**Bacillus subtilis ecsB, Protein EcsB**

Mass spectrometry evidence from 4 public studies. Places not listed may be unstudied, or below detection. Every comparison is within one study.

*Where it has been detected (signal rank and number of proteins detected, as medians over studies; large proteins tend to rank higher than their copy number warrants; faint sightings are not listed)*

* spores | no. 1000 of 1800 (1 study)
* cultured cells | no. 1200 of 1900 (2 studies, 1000 to 1400)
* pellicle biofilm | no. 1700 of 2500 (1 study)

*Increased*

* 60 min at 54 °C vs before heat shock, ymcA deletion [Bacillus subtilis cultures grown in LB medium at 37 °C]: 2.1× (n=3)